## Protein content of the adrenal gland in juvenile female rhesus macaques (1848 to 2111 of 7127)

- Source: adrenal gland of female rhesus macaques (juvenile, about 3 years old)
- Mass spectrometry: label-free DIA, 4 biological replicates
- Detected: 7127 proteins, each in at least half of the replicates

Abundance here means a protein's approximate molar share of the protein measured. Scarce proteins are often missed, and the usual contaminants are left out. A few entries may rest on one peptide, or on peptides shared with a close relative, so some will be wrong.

Rank	Id	Accession	Protein name	Abundance (ppm)	Detected in
1848	MCEE	A0A1D5Q5W4	Methylmalonyl-CoA epimerase, mitochondrial	39	4/4
1849	ZUP1	F7GSA6	Zinc finger-containing ubiquitin peptidase 1	39	4/4
1850	MGST3	F7B1G5	Glutathione S-transferase 3, mitochondrial	39	4/4
1851	RDH11	F7C225	NADP-retinol dehydrogenase	39	4/4
1852	MYADM	G7NN51	Myeloid-associated differentiation marker	39	4/4
1853	NQO1	A0A1D5QSF4	NAD(P)H dehydrogenase [quinone] 1	39	4/4
1854	VPS13C	F7D6M1	Vacuolar protein sorting 13 homolog C	39	4/4
1855	KPNA3	H9FU81	Importin subunit alpha	39	4/4
1856	ATP6V1E1	A0A1D5Q5L0	ATPase H+ transporting V1 subunit E1	39	4/4
1857	F6WYP5	F6WYP5		39	4/4
1858	CRMP1	I2CUD4	Dihydropyrimidinase-related protein 1	39	4/4
1859	GMPPB	F7GRE3	Mannose-1-phosphate guanylyltransferase catalytic subunit beta	39	4/4
1860	CYFIP1	H9F9R7	Cytoplasmic FMR1-interacting protein 1 isoform a	39	4/4
1861	SNRPE	F7GRR5	Small nuclear ribonucleoprotein E	39	4/4
1862	PLAA	F6VW58	Phospholipase A-2-activating protein	39	4/4
1863	F6U188	F6U188		39	4/4
1864	DNAJA1	F7C2X2	DnaJ homolog subfamily A member 1	39	4/4
1865	PARVB	F6Y5A6	Parvin beta	39	4/4
1866	RBM8A	F7GPQ9	RNA-binding protein 8A	39	4/4
1867	SEC24C	F7F6F3	SEC24 homolog C, COPII coat complex component	39	4/4
1868	KPNA6	H9EN17	Importin subunit alpha	39	4/4
1869	PURB	I2CY42	Purine rich element binding protein B	38	4/4
1870	COPG1	F6Z238	Coatomer subunit gamma	38	4/4
1871	CPSF6	A0A1D5R0C8	Cleavage and polyadenylation specificity factor subunit 6	38	4/4
1872	COMMD2	F6XXB1	COMM domain containing 2	38	4/4
1873	FASTK	F6VYK7	Fas activated serine/threonine kinase	38	3/4
1874	A0A1D5QJB5	A0A1D5QJB5		38	4/4
1875	NOL3	H9G1H5	Nucleolar protein 3	38	4/4
1876	SLC41A1	F7HTT7	Ras-related protein Rab	38	4/4
1877	EGK_08758	G7NIN5	Proteasome activator complex subunit 3	38	4/4
1878	ENO2	F6X1V9	phosphopyruvate hydratase	38	4/4
1879	TCERG1	A0A1D5Q9H3	Transcription elongation regulator 1	38	4/4
1880	USP9X	F6RFN9	ubiquitinyl hydrolase 1	38	4/4
1881	EGK_02625	G7N2V5	Mitochondrial antiviral-signaling protein	38	4/4
1882	ECHDC1	F7GUC9	Ethylmalonyl-CoA decarboxylase	38	4/4
1883	GLB1	A0A1D5QY12	Beta-galactosidase	38	4/4
1884	PCNA	F6ZD63	DNA sliding clamp PCNA	38	4/4
1885	TSFM	F7HSY3	Elongation factor Ts, mitochondrial	38	4/4
1886	TMEM198	H9EU83	Transmembrane protein 198	38	4/4
1887	LOC703365	F7BG13	Heterogeneous nuclear ribonucleoprotein H2	38	4/4
1888	ARHGAP17	H9FWH4	Rho GTPase-activating protein 17	38	4/4
1889	A0A1D5QRK1	A0A1D5QRK1		38	4/4
1890	ABHD11	F7GT51	sn-1-specific diacylglycerol lipase ABHD11	38	4/4
1891	EGK_05532	G7NAJ7	Large ribosomal subunit protein bL35m	38	3/4
1892	CDC5L	F7BX98	Cell division cycle 5-like protein	38	4/4
1893	Mamu-B	D5KRG5	MHC class I antigen	38	4/4
1894	REXO2	F6UYS2	Oligoribonuclease, mitochondrial	38	4/4
1895	EGK_04008	G7N7U7	CCHC-type domain-containing protein	38	4/4
1896	EGK_00297	G7MH59	Protein RCC2	38	4/4
1897	EGK_10897	G7NLP5	Ras-related protein R-Ras	38	4/4
1898	TSN	A0A1D5Q6F0	Translin	37	4/4
1899	SCRN2	F6VNV1	Secernin-2	37	4/4
1900	THRAP3	F7GNF6	Thyroid hormone receptor associated protein 3	37	4/4
1901	EGK_10683	G7NLL9	Hormone-sensitive lipase	37	4/4
1902	NFS1	F7CHF9	Cysteine desulfurase	37	4/4
1903	HCFC2	F6ZF51	Host cell factor 2	37	4/4
1904	CD47	F7A802	Leukocyte surface antigen CD47	37	4/4
1905	EGK_08894	G7NJA8	Beta-2-glycoprotein 1	37	4/4
1906	PAPSS1	F7GNZ7	Bifunctional 3'-phosphoadenosine 5'-phosphosulfate synthase 1	37	4/4
1907	HSPH1	F6Y7D1	Heat shock protein 105 kDa	37	4/4
1908	SRP72	A0A1D5Q902	Signal recognition particle 72	37	4/4
1909	EGK_21416	G8F1R4	von Willebrand factor A domain-containing protein 1	37	4/4
1910	A0A1D5Q0S1	A0A1D5Q0S1		37	4/4
1911	BTD	A0A1D5Q9Y5	Biotinidase	37	4/4
1912	PRKAR2B	F6Q503	Protein kinase cAMP-dependent type II regulatory subunit beta	37	4/4
1913	CHID1	F6QEE2	Chitinase domain-containing protein 1	37	4/4
1914	ZC3HAV1	H9ZBD3	Zinc finger CCCH-type antiviral protein 1 isoform 1	37	4/4
1915	LYRM4	H9FMX8	LYR motif-containing protein 4 isoform 1	37	4/4
1916	NOP58	A0A1D5Q1C2	Nucleolar protein 58	37	4/4
1917	EGK_18912	G7MZ94	DNA-dependent protein kinase catalytic subunit	37	4/4
1918	A0A1D5QIE6	A0A1D5QIE6		37	4/4
1919	ECPAS	F7HE01	Proteasome adapter and scaffold protein ECM29	37	4/4
1920	MAP3K3	A0A1D5QJ66	mitogen-activated protein kinase kinase kinase	37	4/4
1921	CTPS2	G7NSB3	CTP synthase	37	4/4
1922	F7BTC4	F7BTC4		37	4/4
1923	PIPOX	F6XXQ3	Peroxisomal sarcosine oxidase	37	4/4
1924	UBA3	F7FCV2	NEDD8-activating enzyme E1 catalytic subunit	37	4/4
1925	F7HKR1	F7HKR1		37	4/4
1926	F7GVF3	F7GVF3		37	4/4
1927	EIF2B1	H9ETU6	Translation initiation factor eIF2B subunit alpha	37	4/4
1928	PECR	F7DTT0	Peroxisomal trans-2-enoyl-CoA reductase	37	4/4
1929	OPA1	A0A1D5QJA5	Dynamin-like GTPase OPA1, mitochondrial	37	4/4
1930	NUDT21	G7NPC1	Cleavage and polyadenylation specificity factor subunit 5	37	4/4
1931	LOC706480	A0A1D5Q8B6	Nucleosome assembly protein 1-like 1	37	4/4
1932	FXR1	F6W8C6	RNA-binding protein FXR1	36	4/4
1933	A0A1D5Q3W5	A0A1D5Q3W5		36	4/4
1934	RPA2	F7EYD7	Replication protein A 32 kDa subunit	36	4/4
1935	PREB	F6PQ58	Prolactin regulatory element-binding protein	36	4/4
1936	VPS24	H9FVP5	Charged multivesicular body protein 3 isoform 1	36	4/4
1937	XPNPEP1	F6UTZ3	Xaa-Pro aminopeptidase 1	36	4/4
1938	A0A1D5Q082	A0A1D5Q082		36	4/4
1939	TMEM126A	F6W686	Transmembrane protein 126A	36	4/4
1940	LARP1	F6X9Z9	La ribonucleoprotein 1, translational regulator	36	4/4
1941	EGK_06231	G7NDB3	182 kDa tankyrase-1-binding protein	36	4/4
1942	A0A1D5RGV4	A0A1D5RGV4		36	4/4
1943	UCHL3	I0FMS4	Ubiquitin carboxyl-terminal hydrolase	36	4/4
1944	F7HS46	F7HS46		36	4/4
1945	ATAD1	A0A1D5R0U6	Outer mitochondrial transmembrane helix translocase	36	4/4
1946	GFPT2	F7GN87	glutamine--fructose-6-phosphate transaminase (isomerizing)	36	4/4
1947	CASP3	H9G0F5	Caspase-3	36	4/4
1948	ENSA	A0A1D5QWW1	Alpha-endosulfine	36	4/4
1949	A0A1D5QP12	A0A1D5QP12		36	3/4
1950	UFL1	A0A1D5RHV4	E3 UFM1-protein ligase 1	36	4/4
1951	TBCD	H9FZ08	Tubulin-specific chaperone D	36	4/4
1952	NDUFB7	F7E420	NADH dehydrogenase [ubiquinone] 1 beta subcomplex subunit 7	36	4/4
1953	EFEMP1	G7NA36	EGF-containing fibulin-like extracellular matrix protein 1	36	4/4
1954	RCC1	F7H672	Regulator of chromosome condensation	36	4/4
1955	MRGPRF	A0A1D5QFH2	Mas-related G-protein coupled receptor member F	36	4/4
1956	RPP30	F7EC73	Ribonuclease P protein subunit p30	36	4/4
1957	A0A1D5RJ46	A0A1D5RJ46		36	4/4
1958	EGK_11991	G7MJH4	Alpha/beta hydrolase fold-3 domain-containing protein	36	4/4
1959	BOLA1	F7FGU2	BolA-like protein 1	36	4/4
1960	A0A1D5RL27	A0A1D5RL27		36	4/4
1961	NAPRT	F7GRT0	Nicotinate phosphoribosyltransferase	36	4/4
1962	SYAP1	G7NSB4	Synapse-associated protein 1	36	4/4
1963	BCAM	H9Z2N4	Basal cell adhesion molecule	35	4/4
1964	OPA3	I2CXP2	Optic atrophy 3 protein isoform b	35	4/4
1965	F7AZF0	F7AZF0		35	3/4
1966	TMUB1	F6VS37	Transmembrane and ubiquitin-like domain-containing protein 1	35	4/4
1967	EML2	H9F9C7	Echinoderm microtubule-associated protein-like 2 isoform 1	35	4/4
1968	PTBP2	H9FXV6	Polypyrimidine tract-binding protein 2	35	4/4
1969	ARF3	A0A1D5R410	peptidylprolyl isomerase	35	4/4
1970	CNTN1	F7H8N0	Contactin-1	35	4/4
1971	ALYREF	A0A1D5Q4N1	Aly/REF export factor	35	4/4
1972	A0A1D5QS13	A0A1D5QS13		35	4/4
1973	DDX6	H9FQP5	Probable ATP-dependent RNA helicase DDX6	35	4/4
1974	A0A1D5RG16	A0A1D5RG16		35	4/4
1975	GLG1	A0A1D5Q1M7	Golgi apparatus protein 1	35	4/4
1976	F7D9J7	F7D9J7		35	4/4
1977	EGK_07278	G7NFJ3	K Homology domain-containing protein	35	4/4
1978	EGK_06487	G7NDX2	Eukaryotic translation initiation factor 4 gamma 2	35	4/4
1979	ATP6V1C1	F6QMH5	V-type proton ATPase subunit C	35	4/4
1980	CORO1C	F6UBA0	Coronin	35	4/4
1981	CASP6	A0A1D5RJK7	Caspase-6	35	4/4
1982	EGK_14800	G7MRR6	High mobility group protein HMG-I/HMG-Y	35	3/4
1983	EGK_12791	G7NPB8	Carboxylic ester hydrolase	35	4/4
1984	THOP1	H9FZ26	Thimet oligopeptidase	35	4/4
1985	CAB39L	F6ZM32	Calcium binding protein 39 like	35	4/4
1986	TMEM65	H9F877	Transmembrane protein 65	35	3/4
1987	SFXN3	A0A1D5REG7	Sidoreflexin	35	4/4
1988	F6W8L6	F6W8L6		35	4/4
1989	NPLOC4	A0A1D5R7R2	Nuclear protein localization protein 4 homolog	35	4/4
1990	A0A1D5Q3F5	A0A1D5Q3F5		35	4/4
1991	MYEF2	A0A1D5QT48	Myelin expression factor 2	35	4/4
1992	MRPL19	G7NAG1	Large ribosomal subunit protein bL19m	34	4/4
1993	A0A1D5QUZ8	A0A1D5QUZ8		34	4/4
1994	PNPT1	H9G191	Polyribonucleotide nucleotidyltransferase 1, mitochondrial	34	4/4
1995	F7HLH9	F7HLH9		34	4/4
1996	HEBP2	F7H872	Heme-binding protein 2	34	4/4
1997	F6W1J6	F6W1J6		34	4/4
1998	A0A1D5QYT5	A0A1D5QYT5		34	4/4
1999	ACSL4	F6Z9U8	long-chain-fatty-acid--CoA ligase	34	4/4
2000	EGK_06982	G7NCK0	NLR family member X1	34	4/4
2001	PALLD	F7E5P5	Myopalladin	34	4/4
2002	A0A1D5R7I1	A0A1D5R7I1		34	4/4
2003	A0A1D5RD87	A0A1D5RD87		34	4/4
2004	A0A1D5R788	A0A1D5R788		34	4/4
2005	NCSTN	F7EHT7	Nicastrin	34	4/4
2006	RAP1A	F7GH95	small monomeric GTPase	34	4/4
2007	EGK_14548	G7MR25	Histone H2B	34	4/4
2008	LGALS3BP	H9FUB4	Galectin-3-binding protein	34	4/4
2009	PTK7	F7G3Z5	Inactive tyrosine-protein kinase 7	34	4/4
2010	EGK_11064	G7NNT4	Synaptotagmin-5	34	4/4
2011	DOCK7	F6X070	Dedicator of cytokinesis 7	34	3/4
2012	F13A1	F7D3L5	Coagulation factor XIII A chain	34	4/4
2013	SDR39U1	F6YM95	Short chain dehydrogenase/reductase family 39U member 1	34	4/4
2014	EGK_02521	G7N539	GDP-fucose protein O-fucosyltransferase 1	34	4/4
2015	TRAPPC3	A0A1D5Q8B3	Trafficking protein particle complex subunit	34	4/4
2016	GNG10	A0A1D5RGW5	Guanine nucleotide-binding protein subunit gamma	34	4/4
2017	EIF3H	A0A1D5Q6H3	Eukaryotic translation initiation factor 3 subunit H	34	4/4
2018	TMEM258	F7H3Z8	Dolichyl-diphosphooligosaccharide-protein glycosyltransferase subunit TMEM258	34	4/4
2019	F7ERJ8	F7ERJ8		33	4/4
2020	LXN	F7C1T0	Latexin	33	4/4
2021	LYPLA2	F7CKM3	palmitoyl-protein hydrolase	33	4/4
2022	EGK_14564	G7MR41	Histone H2B	33	4/4
2023	F6TZC2	F6TZC2		33	4/4
2024	SAP18	F7CXR4	Histone deacetylase complex subunit SAP18	33	4/4
2025	A0A1D5QNU0	A0A1D5QNU0		33	4/4
2026	F6QAL8	F6QAL8		33	4/4
2027	GHITM	F6YLT5	Growth hormone-inducible transmembrane protein	33	4/4
2028	PRX	F6XQH6	Periaxin	33	4/4
2029	EIF3M	G7NDN3	Eukaryotic translation initiation factor 3 subunit M	33	4/4
2030	ACACA	F7H9H7	Acetyl-CoA carboxylase 1	33	4/4
2031	A0A1D5QGZ9	A0A1D5QGZ9		33	4/4
2032	EGK_14006	G7MM19	Armadillo repeat-containing protein 10	33	4/4
2033	A0A1D5REJ0	A0A1D5REJ0		33	4/4
2034	A0A1D5QBY3	A0A1D5QBY3		33	4/4
2035	G6PC3	F7GZL8	Glucose-6-phosphatase	33	4/4
2036	A0A1D5Q187	A0A1D5Q187		33	4/4
2037	CYP3A66	Q6GUQ3	Cytochrome P450 3A	33	4/4
2038	LDHD	F7HT65	Probable D-lactate dehydrogenase, mitochondrial	33	4/4
2039	AGRN	H9FU64	Agrin	33	4/4
2040	SLC25A51	F7F3D4	Mitochondrial carrier triple repeat protein 1	33	4/4
2041	DCTN3	F7HC42	Dynactin subunit 3	33	4/4
2042	ACOT8	F7G1E9	Acyl-coenzyme A thioesterase 8	33	4/4
2043	A0A1D5Q2J7	A0A1D5Q2J7		33	3/4
2044	ADAR	A0A1D5QE96	Double-stranded RNA-specific adenosine deaminase	33	4/4
2045	EGK_08045	G7NHX5	Arachidonate 15-lipoxygenase	33	4/4
2046	EGK_15875	G7MTA3	Putative thymosin beta-4-like protein 1	33	4/4
2047	COQ3	G7MPZ2	Ubiquinone biosynthesis O-methyltransferase, mitochondrial	33	4/4
2048	TFDP2	F6TKB7	Transcription factor	33	3/4
2049	PMPCA	F7DRX8	Mitochondrial-processing peptidase subunit alpha	33	4/4
2050	NPC1	A0A1D5Q618	NPC intracellular cholesterol transporter 1	33	4/4
2051	DRG2	F7EJ47	Developmentally-regulated GTP-binding protein 2	33	4/4
2052	A0A1D5REH6	A0A1D5REH6		33	4/4
2053	APOA4	F7FQN6	Apolipoprotein A-IV	33	4/4
2054	PDE6D	F7BMR1	Retinal rod rhodopsin-sensitive cGMP 3',5'-cyclic phosphodiesterase subunit delta	33	4/4
2055	F7FLE8	F7FLE8		32	4/4
2056	SERPIND1	F6XIG8	Heparin cofactor 2	32	4/4
2057	CD2BP2	F7EIB6	CD2 cytoplasmic tail binding protein 2	32	4/4
2058	SCAMP3	F6TUP0	Secretory carrier-associated membrane protein	32	4/4
2059	RAB9A	F6Z6I1	small monomeric GTPase	32	4/4
2060	HCFC1	A0A1D5QJR4	Host cell factor 1	32	4/4
2061	SEC24A	F7C397	SEC24 homolog A, COPII coat complex component	32	4/4
2062	ZNF428	F6Q7R5	Zinc finger protein 428	32	3/4
2063	CYB561	A0A1D5Q062	Transmembrane ascorbate-dependent reductase CYB561	32	3/4
2064	CBX1	F7GRX5	Chromobox 1	32	4/4
2065	BCL2L13	A0A1D5Q3M3	BCL2 like 13	32	4/4
2066	KPNA1	A0A1D5QJL1	Importin subunit alpha	32	4/4
2067	ADH4	F7GMI7	Alcohol dehydrogenase 4 (class II), pi polypeptide	32	4/4
2068	TENM3	A0A1D5QMW9	Teneurin-3	32	3/4
2069	CACNA2D1	H9F8U9	Voltage-dependent calcium channel subunit alpha-2/delta-1	32	4/4
2070	EMC6	F7E3H9	ER membrane protein complex subunit 6	32	4/4
2071	EGK_01033	G7MIC5	Syntaxin-binding protein 3	32	4/4
2072	FLRT2	F7BEN4	Fibronectin leucine rich transmembrane protein 2	32	4/4
2073	PFDN5	F7HTC8	Prefoldin subunit 5	32	4/4
2074	UPK3A	F6TBY3	Uroplakin 3A	32	4/4
2075	TINAGL1	G7MI74	Tubulointerstitial nephritis antigen-like isoform 1	32	4/4
2076	DYNC2H1	F7GFI1	Cytoplasmic dynein 2 heavy chain 1	32	4/4
2077	F7HTP1	F7HTP1		32	4/4
2078	H9ENV5	H9ENV5		32	4/4
2079	BRF1	F6RDQ4	Transcription factor IIIB 90 kDa subunit	32	3/4
2080	UBA6	H9FWM4	Ubiquitin-like modifier-activating enzyme 6	32	4/4
2081	A0A1D5QZS0	A0A1D5QZS0		32	4/4
2082	SYNGR1	A0A1D5Q8X0	Synaptogyrin 1	32	4/4
2083	GBP6	F6TR70	Guanylate binding protein family member 6	32	4/4
2084	A0A1D5Q5I4	A0A1D5Q5I4		32	4/4
2085	A0A1D5QHI0	A0A1D5QHI0		32	4/4
2086	MRPL23	I0FU14	Large ribosomal subunit protein uL23m	32	4/4
2087	EGK_14008	G7MM21	Mitochondrial-processing peptidase subunit beta	32	4/4
2088	EGK_03648	G7N6Z7	Letm1 RBD domain-containing protein	32	4/4
2089	MRI1	G7NLY1	Methylthioribose-1-phosphate isomerase	32	4/4
2090	IGSF10	F6PVH4	Immunoglobulin superfamily member 10	32	4/4
2091	A0A1D5Q656	A0A1D5Q656		32	4/4
2092	LIAS	F6RMC6	Lipoyl synthase, mitochondrial	32	4/4
2093	TPP2	F7FH37	Tripeptidyl-peptidase 2	32	4/4
2094	TIMP1	H9FZ30	Metalloproteinase inhibitor 1	32	4/4
2095	TIMM44	F7HS29	Mitochondrial import inner membrane translocase subunit TIM44	32	4/4
2096	ISOC1	H9ESJ6	Isochorismatase domain-containing protein 1	32	4/4
2097	COX16	A0A1D5R1G0	Cytochrome c oxidase assembly protein COX16 homolog, mitochondrial	32	4/4
2098	DERA	F6XLA4	Deoxyribose-phosphate aldolase	31	4/4
2099	FLAD1	F6VZZ3	FAD synthase	31	4/4
2100	SACM1L	F7CVR8	Phosphatidylinositol-3-phosphatase SAC1	31	4/4
2101	PAIP1	H9Z4G0	Polyadenylate-binding protein-interacting protein 1	31	4/4
2102	SMC3	G7N144	Structural maintenance of chromosomes protein	31	4/4
2103	PSMD13	A0A1D5QXJ6	26S proteasome non-ATPase regulatory subunit 13	31	4/4
2104	PEX10	F7ENR8	Peroxisome biogenesis factor 10	31	4/4
2105	A0A1D5RL42	A0A1D5RL42		31	4/4
2106	GUK1	F7GHX7	Guanylate kinase	31	4/4
2107	H9H5N7	H9H5N7		31	4/4
2108	A0A1D5RFU5	A0A1D5RFU5		31	4/4
2109	ARF5	H9ENQ3	ADP-ribosylation factor	31	4/4
2110	CRKL	F6VK11	Crk-like protein	31	4/4
2111	SNAP23	A0A1D5QYR9	Synaptosomal-associated protein	31	4/4